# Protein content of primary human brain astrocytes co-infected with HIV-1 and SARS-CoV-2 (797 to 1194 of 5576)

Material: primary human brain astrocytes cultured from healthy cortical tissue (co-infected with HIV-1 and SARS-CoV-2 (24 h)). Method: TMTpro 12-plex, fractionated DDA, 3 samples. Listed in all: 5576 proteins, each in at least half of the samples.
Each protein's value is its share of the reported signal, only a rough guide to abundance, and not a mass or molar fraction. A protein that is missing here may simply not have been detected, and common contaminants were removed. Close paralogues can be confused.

Gene	Accession	Protein name	Share (%)
FAM162A	Q96A26	Protein FAM162A	0.026
FLOT1	O75955	Flotillin-1	0.026
NDUFV1	P49821	NADH dehydrogenase [ubiquinone] flavoprotein 1, mitochondrial	0.026
ATP6V1B2	P21281	V-type proton ATPase subunit B, brain isoform	0.026
SLC16A3	O15427	Monocarboxylate transporter 4	0.026
UQCRFS1	P47985	Cytochrome b-c1 complex subunit Rieske, mitochondrial	0.026
BUB3	O43684	Mitotic checkpoint protein BUB3	0.026
MESD	Q14696	LRP chaperone MESD	0.026
EIF4B	P23588	Eukaryotic translation initiation factor 4B	0.026
GDI2	P50395	Rab GDP dissociation inhibitor beta	0.026
FILIP1L	Q4L180	Filamin A-interacting protein 1-like	0.026
ATP6V1E1	P36543	V-type proton ATPase subunit E 1	0.026
TPT1	P13693	Translationally-controlled tumor protein	0.026
CUL4B	Q13620	Cullin-4B	0.026
TRMT10C	Q7L0Y3	tRNA methyltransferase 10 homolog C	0.026
DDX23	Q9BUQ8	Probable ATP-dependent RNA helicase DDX23	0.026
PSMB1	P20618	Proteasome subunit beta type-1	0.026
CBX1	P83916	Chromobox protein homolog 1	0.026
PAICS	P22234	Bifunctional phosphoribosylaminoimidazole carboxylase/phosphoribosylaminoimidazole succinocarboxamide synthetase	0.026
LBR	Q14739	Delta(14)-sterol reductase LBR	0.026
GOLGA4	Q13439	Golgin subfamily A member 4	0.025
UFL1	O94874	E3 UFM1-protein ligase 1	0.025
RPS27A	P62979	Ubiquitin-ribosomal protein eS31 fusion protein	0.025
NPTN	Q9Y639	Neuroplastin	0.025
COLGALT1	Q8NBJ5	Procollagen galactosyltransferase 1	0.025
GPI	P06744	Glucose-6-phosphate isomerase	0.025
CRAT	P43155	Carnitine O-acetyltransferase	0.025
SRPRB	Q9Y5M8	Signal recognition particle receptor subunit beta	0.025
RCN3	Q96D15	Reticulocalbin-3	0.025
PSMA2	P25787	Proteasome subunit alpha type-2	0.025
ALDH6A1	Q02252	Methylmalonate-semialdehyde/malonate-semialdehyde dehydrogenase [acylating], mitochondrial	0.025
MT-CO2	P00403	Cytochrome c oxidase subunit 2	0.025
ERAP2	Q6P179	Endoplasmic reticulum aminopeptidase 2	0.025
FXR1	P51114	RNA-binding protein FXR1	0.025
IPO5	O00410	Importin-5	0.025
PABPN1	Q86U42	Polyadenylate-binding protein 2	0.025
FSTL1	Q12841	Follistatin-related protein 1	0.025
PALM2AKAP2	Q9Y2D5	PALM2-AKAP2 fusion protein	0.025
COX6C	P09669	Cytochrome c oxidase subunit 6C	0.025
H2AZ2	Q71UI9	Histone H2A.V	0.025
CYCS	P99999	Cytochrome c	0.025
SEC63	Q9UGP8	Translocation protein SEC63 homolog	0.025
SLIRP	Q9GZT3	SRA stem-loop-interacting RNA-binding protein, mitochondrial	0.025
CYB5R1	Q9UHQ9	NADH-cytochrome b5 reductase 1	0.025
NBAS	A2RRP1	NBAS subunit of NRZ tethering complex	0.025
RPS15	P62841	Small ribosomal subunit protein uS19	0.025
NDUFS3	O75489	NADH dehydrogenase [ubiquinone] iron-sulfur protein 3, mitochondrial	0.025
CLIC4	Q9Y696	Chloride intracellular channel protein 4	0.025
RPS20	P60866	Small ribosomal subunit protein uS10	0.024
SFXN3	Q9BWM7	Sideroflexin-3	0.024
LTA4H	P09960	Leukotriene A-4 hydrolase	0.024
UBXN4	Q92575	UBX domain-containing protein 4	0.024
ESYT2	A0FGR8	Extended synaptotagmin-2	0.024
ATP5F1E	P56381	ATP synthase F(1) complex subunit epsilon, mitochondrial	0.024
UBA2	Q9UBT2	SUMO-activating enzyme subunit 2	0.024
ILK	Q13418	Scaffold protein ILK	0.024
ARPC1B	O15143	Actin-related protein 2/3 complex subunit 1B	0.024
HSDL2	Q6YN16	Hydroxysteroid dehydrogenase-like protein 2	0.024
SMC3	Q9UQE7	Structural maintenance of chromosomes protein 3	0.024
YLPM1	P49750	YLP motif-containing protein 1	0.024
LAMP2	P13473	Lysosome-associated membrane glycoprotein 2	0.024
H1-3	P16402	Histone H1.3	0.024
NCEH1	Q6PIU2	Neutral cholesterol ester hydrolase 1	0.024
SEC11A	P67812	Signal peptidase complex catalytic subunit SEC11A	0.024
GSTO1	P78417	Glutathione S-transferase omega-1	0.024
CSE1L	P55060	Exportin-2	0.024
LEMD2	Q8NC56	LEM domain-containing protein 2	0.024
PDHX	O00330	Pyruvate dehydrogenase protein X component, mitochondrial	0.024
TJP1	Q07157	Tight junction protein 1	0.024
SUMO1	P63165	Small ubiquitin-related modifier 1	0.024
MYO6	Q9UM54	Unconventional myosin-VI	0.024
SCRIB	Q14160	Protein scribble homolog	0.024
NRP2	O60462	Neuropilin-2	0.024
TPP1	O14773	Tripeptidyl-peptidase 1	0.024
NME1	P15531	Nucleoside diphosphate kinase A	0.024
PSMD4	P55036	26S proteasome non-ATPase regulatory subunit 4	0.024
H1-0	P07305	Histone H1.0	0.024
PON2	Q15165	Serum paraoxonase/arylesterase 2	0.024
SLC39A7	Q92504	Zinc transporter SLC39A7	0.024
GNAS	Q5JWF2	Guanine nucleotide-binding protein G(s) subunit alpha isoforms XLas	0.024
DBT	P11182	Lipoamide acyltransferase component of branched-chain alpha-keto acid dehydrogenase complex, mitochondrial	0.024
MPST	P25325	3-mercaptopyruvate sulfurtransferase	0.024
SAE1	Q9UBE0	SUMO-activating enzyme subunit 1	0.024
ETHE1	O95571	Persulfide dioxygenase ETHE1, mitochondrial	0.024
RBM39	Q14498	RNA-binding protein 39	0.024
ALDH1L2	Q3SY69	Mitochondrial 10-formyltetrahydrofolate dehydrogenase	0.024
DEK	P35659	Protein DEK	0.024
AKR1A1	P14550	Aldo-keto reductase family 1 member A1	0.024
ARPC5	O15511	Actin-related protein 2/3 complex subunit 5	0.024
POLR2A	P24928	DNA-directed RNA polymerase II subunit RPB1	0.023
RPL9	P32969	Large ribosomal subunit protein uL6	0.023
TNKS1BP1	Q9C0C2	182 kDa tankyrase-1-binding protein	0.023
USP14	P54578	Ubiquitin carboxyl-terminal hydrolase 14	0.023
USP7	Q93009	Ubiquitin carboxyl-terminal hydrolase 7	0.023
TST	Q16762	Thiosulfate sulfurtransferase	0.023
ARGLU1	Q9NWB6	Arginine and glutamate-rich protein 1	0.023
SORT1	Q99523	Sortilin	0.023
NDUFA9	Q16795	NADH dehydrogenase [ubiquinone] 1 alpha subcomplex subunit 9, mitochondrial	0.023
CDC42BPB	Q9Y5S2	Serine/threonine-protein kinase MRCK beta	0.023
NDUFA12	Q9UI09	NADH dehydrogenase [ubiquinone] 1 alpha subcomplex subunit 12	0.023
ARPC1A	Q92747	Actin-related protein 2/3 complex subunit 1A	0.023
H1-10	Q92522	Histone H1.10	0.023
EHD1	Q9H4M9	EH domain-containing protein 1	0.023
DSTN	P60981	Destrin	0.023
PGM1	P36871	Phosphoglucomutase-1	0.023
GFM1	Q96RP9	Elongation factor G, mitochondrial	0.023
PMPCB	O75439	Mitochondrial-processing peptidase subunit beta	0.023
NUP214	P35658	Nuclear pore complex protein Nup214	0.023
PRKCA	P17252	Protein kinase C alpha type	0.023
ATIC	P31939	Bifunctional purine biosynthesis protein ATIC	0.023
PRXL2A	Q9BRX8	Peroxiredoxin-like 2A	0.023
GOLIM4	O00461	Golgi integral membrane protein 4	0.023
VAT1	Q99536	Synaptic vesicle membrane protein VAT-1 homolog	0.023
CLINT1	Q14677	Clathrin interactor 1	0.023
U2AF1	Q01081	Splicing factor U2AF 35 kDa subunit	0.023
BTF3	P20290	Transcription factor BTF3	0.023
ALDH1A1	P00352	Aldehyde dehydrogenase 1A1	0.023
TARS1	P26639	Threonine--tRNA ligase 1, cytoplasmic	0.023
EPB41L3	Q9Y2J2	Band 4.1-like protein 3	0.023
CPT1A	P50416	Carnitine O-palmitoyltransferase 1, liver isoform	0.023
MARS1	P56192	Methionine--tRNA ligase, cytoplasmic	0.023
ARL6IP1	Q15041	ADP-ribosylation factor-like protein 6-interacting protein 1	0.023
ACOX1	Q15067	Peroxisomal acyl-coenzyme A oxidase 1	0.023
MELTF	P08582	Melanotransferrin	0.023
ARCN1	P48444	Coatomer subunit delta	0.023
SARS1	P49591	Serine--tRNA ligase, cytoplasmic	0.023
SYNE1	Q8NF91	Nesprin-1	0.022
ABCD3	P28288	ATP-binding cassette sub-family D member 3	0.022
DNAJB4	Q9UDY4	DnaJ homolog subfamily B member 4	0.022
VCAN	P13611	Versican core protein	0.022
SCPEP1	Q9HB40	Retinoid-inducible serine carboxypeptidase	0.022
CLPX	O76031	ATP-dependent clpX-like chaperone, mitochondrial	0.022
HSD17B10	Q99714	3-hydroxyacyl-CoA dehydrogenase type-2	0.022
CCN2	P29279	CCN family member 2	0.022
SDF4	Q9BRK5	45 kDa calcium-binding protein	0.022
PSMD7	P51665	26S proteasome non-ATPase regulatory subunit 7	0.022
RPS21	P63220	Small ribosomal subunit protein eS21	0.022
PDLIM5	Q96HC4	PDZ and LIM domain protein 5	0.022
UBAP2L	Q14157	Ubiquitin-associated protein 2-like	0.022
ACSF2	Q96CM8	Medium-chain acyl-CoA ligase ACSF2, mitochondrial	0.022
ITGA5	P08648	Integrin alpha-5	0.022
XPO1	O14980	Exportin-1	0.022
PMPCA	Q10713	Mitochondrial-processing peptidase subunit alpha	0.022
FAT1	Q14517	Protocadherin Fat 1	0.022
MYDGF	Q969H8	Myeloid-derived growth factor	0.022
PSAP	P07602	Prosaposin	0.022
FARP1	Q9Y4F1	FERM, ARHGEF and pleckstrin domain-containing protein 1	0.022
YWHAG	P61981	14-3-3 protein gamma	0.022
AKR1B1	P15121	Aldo-keto reductase family 1 member B1	0.022
TPD52L2	O43399	Tumor protein D54	0.022
HNRNPUL1	Q9BUJ2	Heterogeneous nuclear ribonucleoprotein U-like protein 1	0.022
HNRNPH2	P55795	Heterogeneous nuclear ribonucleoprotein H2	0.022
SF1	Q15637	Splicing factor 1	0.022
EWSR1	Q01844	RNA-binding protein EWS	0.022
YWHAQ	P27348	14-3-3 protein theta	0.022
XRN2	Q9H0D6	5'-3' exoribonuclease 2	0.022
NDUFA8	P51970	NADH dehydrogenase [ubiquinone] 1 alpha subcomplex subunit 8	0.021
AK4	P27144	Adenylate kinase 4, mitochondrial	0.021
ALPL	P05186	Alkaline phosphatase, tissue-nonspecific isozyme	0.021
TAP2	Q03519	Antigen peptide transporter 2	0.021
ELOB	Q15370	Elongin-B	0.021
RAE1	P78406	mRNA export factor RAE1	0.021
PGRMC1	O00264	Membrane-associated progesterone receptor component 1	0.021
TUBB3	Q13509	Tubulin beta-3 chain	0.021
ATP13A1	Q9HD20	Endoplasmic reticulum transmembrane helix translocase	0.021
LGMN	Q99538	Legumain	0.021
NDUFV2	P19404	NADH dehydrogenase [ubiquinone] flavoprotein 2, mitochondrial	0.021
TARDBP	Q13148	TAR DNA-binding protein 43	0.021
MGST3	O14880	Glutathione S-transferase 3, mitochondrial	0.021
CCAR1	Q8IX12	Cell division cycle and apoptosis regulator protein 1	0.021
UQCRQ	O14949	Cytochrome b-c1 complex subunit 8	0.021
CAPN2	P17655	Calpain-2 catalytic subunit	0.021
SNRPA1	P09661	U2 small nuclear ribonucleoprotein A'	0.021
VASP	P50552	Vasodilator-stimulated phosphoprotein	0.021
S100A11	P31949	Protein S100-A11	0.021
DNAJC11	Q9NVH1	DnaJ homolog subfamily C member 11	0.021
H1-4	P10412	Histone H1.4	0.021
CNOT1	A5YKK6	CCR4-NOT transcription complex subunit 1	0.021
NRP1	O14786	Neuropilin-1	0.021
PI4K2A	Q9BTU6	Phosphatidylinositol 4-kinase type 2-alpha	0.021
GORASP2	Q9H8Y8	Golgi reassembly-stacking protein 2	0.021
SMU1	Q2TAY7	WD40 repeat-containing protein SMU1	0.021
POFUT2	Q9Y2G5	GDP-fucose protein O-fucosyltransferase 2	0.021
RBM3	P98179	RNA-binding protein 3	0.021
USP5	P45974	Ubiquitin carboxyl-terminal hydrolase 5	0.021
ENAH	Q8N8S7	Protein enabled homolog	0.021
SLC25A11	Q02978	Mitochondrial 2-oxoglutarate/malate carrier protein	0.021
CAMK2D	Q13557	Calcium/calmodulin-dependent protein kinase type II subunit delta	0.021
TM9SF2	Q99805	Transmembrane 9 superfamily member 2	0.021
SUN2	Q9UH99	SUN domain-containing protein 2	0.021
FUBP3	Q96I24	Far upstream element-binding protein 3	0.021
COX5A	P20674	Cytochrome c oxidase subunit 5A, mitochondrial	0.021
ABHD10	Q9NUJ1	Palmitoyl-protein thioesterase ABHD10, mitochondrial	0.021
SRP68	Q9UHB9	Signal recognition particle subunit SRP68	0.021
EIF3I	Q13347	Eukaryotic translation initiation factor 3 subunit I	0.021
NDUFS2	O75306	NADH dehydrogenase [ubiquinone] iron-sulfur protein 2, mitochondrial	0.021
HCFC1	P51610	Host cell factor 1	0.021
GAR1	Q9NY12	H/ACA ribonucleoprotein complex subunit 1	0.021
ALDH9A1	P49189	4-trimethylaminobutyraldehyde dehydrogenase	0.021
G3BP2	Q9UN86	Ras GTPase-activating protein-binding protein 2	0.021
SPINT1	O43278	Kunitz-type protease inhibitor 1	0.021
CAPZA1	P52907	F-actin-capping protein subunit alpha-1	0.021
TPP2	P29144	Tripeptidyl-peptidase 2	0.021
PRPF4	O43172	U4/U6 small nuclear ribonucleoprotein Prp4	0.021
SCFD1	Q8WVM8	Sec1 family domain-containing protein 1	0.021
RDH11	Q8TC12	Retinol dehydrogenase 11	0.021
STX7	O15400	Syntaxin-7	0.021
MAPRE1	Q15691	Microtubule-associated protein RP/EB family member 1	0.021
GSN	P06396	Gelsolin	0.021
ANP32B	Q92688	Acidic leucine-rich nuclear phosphoprotein 32 family member B	0.021
PPT1	P50897	Palmitoyl-protein thioesterase 1	0.021
COL4A2	P08572	Collagen alpha-2(IV) chain	0.02
RAB13	P51153	Ras-related protein Rab-13	0.02
FKBP7	Q9Y680	Peptidyl-prolyl cis-trans isomerase FKBP7	0.02
ACSL1	P33121	Long-chain-fatty-acid--CoA ligase 1	0.02
CTNNBL1	Q8WYA6	Beta-catenin-like protein 1	0.02
IMPDH2	P12268	Inosine-5'-monophosphate dehydrogenase 2	0.02
SMARCC1	Q92922	SWI/SNF complex subunit SMARCC1	0.02
NRCAM	Q92823	Neuronal cell adhesion molecule	0.02
NDUFB6	O95139	NADH dehydrogenase [ubiquinone] 1 beta subcomplex subunit 6	0.02
ERLIN1	O75477	Erlin-1	0.02
HMGN1	P05114	Non-histone chromosomal protein HMG-14	0.02
TRA2A	Q13595	Transformer-2 protein homolog alpha	0.02
EIF3E	P60228	Eukaryotic translation initiation factor 3 subunit E	0.02
ACAA1	P09110	3-ketoacyl-CoA thiolase, peroxisomal	0.02
EIF3D	O15371	Eukaryotic translation initiation factor 3 subunit D	0.02
UBE2N	P61088	Ubiquitin-conjugating enzyme E2 N	0.02
ITGA7	Q13683	Integrin alpha-7	0.02
SMARCA5	O60264	SWI/SNF-related matrix-associated actin-dependent regulator of chromatin subfamily A member 5	0.02
HMGN2	P05204	Non-histone chromosomal protein HMG-17	0.02
DDX42	Q86XP3	ATP-dependent RNA helicase DDX42	0.02
EIF4H	Q15056	Eukaryotic translation initiation factor 4H	0.02
MIA3	Q5JRA6	Transport and Golgi organization protein 1 homolog	0.02
ACOT7	O00154	Cytosolic acyl coenzyme A thioester hydrolase	0.02
PCBP1	Q15365	Poly(rC)-binding protein 1	0.02
HPCAL1	P37235	Hippocalcin-like protein 1	0.02
SH3GL1	Q99961	Endophilin-A2	0.02
ACAD9	Q9H845	Complex I assembly factor ACAD9, mitochondrial	0.02
SMCHD1	A6NHR9	Structural maintenance of chromosomes flexible hinge domain-containing protein 1	0.02
H2AX	P16104	Histone H2AX	0.02
NSDHL	Q15738	Sterol-4-alpha-carboxylate 3-dehydrogenase, decarboxylating	0.02
NUP205	Q92621	Nuclear pore complex protein Nup205	0.02
NDUFA6	P56556	NADH dehydrogenase [ubiquinone] 1 alpha subcomplex subunit 6	0.02
YME1L1	Q96TA2	ATP-dependent zinc metalloprotease YME1L1	0.02
NPC1	O15118	NPC intracellular cholesterol transporter 1	0.02
CSRP1	P21291	Cysteine and glycine-rich protein 1	0.02
PC	P11498	Pyruvate carboxylase, mitochondrial	0.02
MAP1A	P78559	Microtubule-associated protein 1A	0.02
TPM2	P07951	Tropomyosin beta chain	0.02
STOM	P27105	Stomatin	0.02
WARS1	P23381	Tryptophan--tRNA ligase, cytoplasmic	0.02
IGF2BP2	Q9Y6M1	Insulin-like growth factor 2 mRNA-binding protein 2	0.019
EIF3L	Q9Y262	Eukaryotic translation initiation factor 3 subunit L	0.019
CASK	O14936	Peripheral plasma membrane protein CASK	0.019
RPL30	P62888	Large ribosomal subunit protein eL30	0.019
QSOX2	Q6ZRP7	Sulfhydryl oxidase 2	0.019
CAPN1	P07384	Calpain-1 catalytic subunit	0.019
RBBP7	Q16576	Histone-binding protein RBBP7	0.019
CBX5	P45973	Chromobox protein homolog 5	0.019
PYGL	P06737	Glycogen phosphorylase, liver form	0.019
PRKAR2A	P13861	cAMP-dependent protein kinase type II-alpha regulatory subunit	0.019
CAPNS1	P04632	Calpain small subunit 1	0.019
IDH1	O75874	Isocitrate dehydrogenase [NADP] cytoplasmic	0.019
FARSB	Q9NSD9	Phenylalanine--tRNA ligase beta subunit	0.019
WNT5A	P41221	Protein Wnt-5a	0.019
CHID1	Q9BWS9	Chitinase domain-containing protein 1	0.019
SUPT5H	O00267	Transcription elongation factor SPT5	0.019
ATP6V0D1	P61421	V-type proton ATPase subunit d 1	0.019
GPX8	Q8TED1	Probable glutathione peroxidase 8	0.019
ATP2B4	P23634	Plasma membrane calcium-transporting ATPase 4	0.019
SRP9	P49458	Signal recognition particle 9 kDa protein	0.019
HLA-A	P04439	HLA class I histocompatibility antigen, A alpha chain	0.019
PDCD11	Q14690	Protein RRP5 homolog	0.019
NOP2	P46087	28S rRNA (cytosine(4447)-C(5))-methyltransferase	0.019
GM2A	P17900	Ganglioside GM2 activator	0.019
MTREX	P42285	Exosome RNA helicase MTR4	0.019
STX12	Q86Y82	Syntaxin-12	0.019
SRSF10	O75494	Serine/arginine-rich splicing factor 10	0.019
FAM120A	Q9NZB2	Constitutive coactivator of PPAR-gamma-like protein 1	0.019
LAMA5	O15230	Laminin subunit alpha-5	0.019
MAGT1	Q9H0U3	Dolichyl-diphosphooligosaccharide--protein glycosyltransferase subunit MAGT1	0.019
PAFAH1B2	P68402	Platelet-activating factor acetylhydrolase IB subunit alpha2	0.019
UGGT2	Q9NYU1	UDP-glucose:glycoprotein glucosyltransferase 2	0.019
NECTIN2	Q92692	Nectin-2	0.019
PCYT1A	P49585	Choline-phosphate cytidylyltransferase A	0.019
PPA2	Q9H2U2	Inorganic pyrophosphatase 2, mitochondrial	0.019
VPS35	Q96QK1	Vacuolar protein sorting-associated protein 35	0.019
BAG2	O95816	BAG family molecular chaperone regulator 2	0.019
SRSF4	Q08170	Serine/arginine-rich splicing factor 4	0.019
PRPF3	O43395	U4/U6 small nuclear ribonucleoprotein Prp3	0.019
DNAJC13	O75165	DnaJ homolog subfamily C member 13	0.019
MFGE8	Q08431	Lactadherin	0.018
MAGOH	P61326	Protein mago nashi homolog	0.018
EDF1	O60869	Endothelial differentiation-related factor 1	0.018
MRPL11	Q9Y3B7	Large ribosomal subunit protein uL11m	0.018
LUC7L2	Q9Y383	Putative RNA-binding protein Luc7-like 2	0.018
DBNL	Q9UJU6	Drebrin-like protein	0.018
PSMB2	P49721	Proteasome subunit beta type-2	0.018
PRP4K	Q13523	Serine/threonine-protein kinase PRP4 homolog	0.018
SUN1	O94901	SUN domain-containing protein 1	0.018
EIF2S2	P20042	Eukaryotic translation initiation factor 2 subunit 2	0.018
GRB2	P62993	Growth factor receptor-bound protein 2	0.018
DTYMK	P23919	Thymidylate kinase	0.018
ARSB	P15848	Arylsulfatase B	0.018
DNM2	P50570	Dynamin-2	0.018
TM9SF4	Q92544	Transmembrane 9 superfamily member 4	0.018
ARSA	P15289	Arylsulfatase A	0.018
NCKAP1	Q9Y2A7	Nck-associated protein 1	0.018
MYL12B	O14950	Myosin regulatory light chain 12B	0.018
DHX30	Q7L2E3	ATP-dependent RNA helicase DHX30	0.018
SAMM50	Q9Y512	Sorting and assembly machinery component 50 homolog	0.018
DPP7	Q9UHL4	Dipeptidyl peptidase 2	0.018
MAN2A1	Q16706	Alpha-mannosidase 2	0.018
SDF2	Q99470	Stromal cell-derived factor 2	0.018
DDX18	Q9NVP1	ATP-dependent RNA helicase DDX18	0.018
CD63	P08962	CD63 antigen	0.018
AIMP2	Q13155	Aminoacyl tRNA synthase complex-interacting multifunctional protein 2	0.018
CAST	P20810	Calpastatin	0.018
TMEM214	Q6NUQ4	Transmembrane protein 214	0.018
STIM1	Q13586	Stromal interaction molecule 1	0.018
STAU1	O95793	Double-stranded RNA-binding protein Staufen homolog 1	0.018
C1QBP	Q07021	Complement component 1 Q subcomponent-binding protein, mitochondrial	0.018
PRPF31	Q8WWY3	U4/U6 small nuclear ribonucleoprotein Prp31	0.018
FDXR	P22570	NADPH:adrenodoxin oxidoreductase, mitochondrial	0.018
TNFAIP2	Q03169	Tumor necrosis factor alpha-induced protein 2	0.018
POFUT1	Q9H488	GDP-fucose protein O-fucosyltransferase 1	0.018
TMTC3	Q6ZXV5	Protein O-mannosyl-transferase TMTC3	0.018
MCM4	P33991	DNA replication licensing factor MCM4	0.018
GART	P22102	Trifunctional purine biosynthetic protein adenosine-3	0.018
P3H3	Q8IVL6	Prolyl 3-hydroxylase 3	0.018
CPSF6	Q16630	Cleavage and polyadenylation specificity factor subunit 6	0.018
AP1M1	Q9BXS5	AP-1 complex subunit mu-1	0.018
NUP210	Q8TEM1	Nuclear pore membrane glycoprotein 210	0.018
NAP1L1	P55209	Nucleosome assembly protein 1-like 1	0.018
CDK5RAP3	Q96JB5	CDK5 regulatory subunit-associated protein 3	0.018
DNAJC8	O75937	DnaJ homolog subfamily C member 8	0.018
HTATSF1	O43719	17S U2 SnRNP complex component HTATSF1	0.018
PARVA	Q9NVD7	Alpha-parvin	0.017
DPP3	Q9NY33	Dipeptidyl peptidase 3	0.017
ABCE1	P61221	ATP-binding cassette sub-family E member 1	0.017
CPSF7	Q8N684	Cleavage and polyadenylation specificity factor subunit 7	0.017
DPM1	O60762	Dolichol-phosphate mannosyltransferase subunit 1	0.017
PSMA5	P28066	Proteasome subunit alpha type-5	0.017
RPL38	P63173	Large ribosomal subunit protein eL38	0.017
ACADM	P11310	Medium-chain specific acyl-CoA dehydrogenase, mitochondrial	0.017
TUBB	P07437	Tubulin beta chain	0.017
U2SURP	O15042	U2 snRNP-associated SURP motif-containing protein	0.017
MTA2	O94776	Metastasis-associated protein MTA2	0.017
UBR4	Q5T4S7	E3 ubiquitin-protein ligase UBR4	0.017
DDX3X	O00571	ATP-dependent RNA helicase DDX3X	0.017
ARPC3	O15145	Actin-related protein 2/3 complex subunit 3	0.017
SLC12A4	Q9UP95	Solute carrier family 12 member 4	0.017
PURA	Q00577	Transcriptional activator protein Pur-alpha	0.017
PAFAH1B1	P43034	Platelet-activating factor acetylhydrolase IB subunit beta	0.017
VLDLR	P98155	Very low-density lipoprotein receptor	0.017
FLII	Q13045	Protein flightless-1 homolog	0.017
CAPG	P40121	Macrophage-capping protein	0.017
PACSIN2	Q9UNF0	Protein kinase C and casein kinase substrate in neurons protein 2	0.017
ANXA3	P12429	Annexin A3	0.017
RAB2A	P61019	Ras-related protein Rab-2A	0.017
PABPC1	P11940	Polyadenylate-binding protein 1	0.017
STMN1	P16949	Stathmin	0.017
ATP5MG	O75964	ATP synthase F(0) complex subunit g, mitochondrial	0.017
NUP133	Q8WUM0	Nuclear pore complex protein Nup133	0.017
PSMD8	P48556	26S proteasome non-ATPase regulatory subunit 8	0.017
PNPLA6	Q8IY17	Patatin-like phospholipase domain-containing protein 6	0.017
CD47	Q08722	Leukocyte surface antigen CD47	0.017
MCM2	P49736	DNA replication licensing factor MCM2	0.017
MCU	Q8NE86	Calcium uniporter protein, mitochondrial	0.017
SEC23A	Q15436	Protein transport protein Sec23A	0.017
SAR1A	Q9NR31	Small COPII coat GTPase SAR1A	0.017
CYB5B	O43169	Cytochrome b5 type B	0.017
SLC25A1	P53007	Tricarboxylate transport protein, mitochondrial	0.017
KGD4	P82909	Alpha-ketoglutarate dehydrogenase component 4	0.017
TSFM	P43897	Elongation factor Ts, mitochondrial	0.017
CSTF3	Q12996	Cleavage stimulation factor subunit 3	0.017
PPM1G	O15355	Protein phosphatase 1G	0.017
EIF4E	P06730	Eukaryotic translation initiation factor 4E	0.017
PTGES2	Q9H7Z7	Prostaglandin E synthase 2	0.017
FTL	P02792	Ferritin light chain	0.017
SEL1L	Q9UBV2	Protein sel-1 homolog 1	0.017
GOLGA2	Q08379	Golgin subfamily A member 2	0.017
NNMT	P40261	Nicotinamide N-methyltransferase	0.017
CLU	P10909	Clusterin	0.017
SEC61B	P60468	Protein transport protein Sec61 subunit beta	0.017
SAP18	O00422	Histone deacetylase complex subunit SAP18	0.017
SART3	Q15020	Spliceosome associated factor 3, U4/U6 recycling protein	0.017
RPA1	P27694	Replication protein A 70 kDa DNA-binding subunit	0.017
COPS2	P61201	COP9 signalosome complex subunit 2	0.017
TRIM25	Q14258	E3 ubiquitin/ISG15 ligase TRIM25	0.017
M6PR	P20645	Cation-dependent mannose-6-phosphate receptor	0.017
NDUFS8	O00217	NADH dehydrogenase [ubiquinone] iron-sulfur protein 8, mitochondrial	0.017
PLRG1	O43660	Pleiotropic regulator 1	0.017
LAMTOR1	Q6IAA8	Ragulator complex protein LAMTOR1	0.016
EMC7	Q9NPA0	Endoplasmic reticulum membrane protein complex subunit 7	0.016
TAPBP	O15533	Tapasin	0.016
COPS4	Q9BT78	COP9 signalosome complex subunit 4	0.016
EIF2AK2	P19525	Interferon-induced, double-stranded RNA-activated protein kinase	0.016